Glycine max PAA1 Proteasome subunit alpha type

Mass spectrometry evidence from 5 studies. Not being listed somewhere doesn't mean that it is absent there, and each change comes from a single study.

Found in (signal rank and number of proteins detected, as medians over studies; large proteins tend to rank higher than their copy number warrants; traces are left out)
• radicle; rank 210 of 3100 (1 study)
• root; rank 280 of 5500 (1 study)
• alternative protein food; rank 390 of 4300 (1 study)
• tofu; rank 240 of 1300 (1 study)
• miso (microbial community with Glycine max); rank 350 of 1200 (1 study)
• leaf; rank 510 of 1800 (1 study)
• tempeh (microbial community with Glycine max); rank 400 of 1100 (1 study)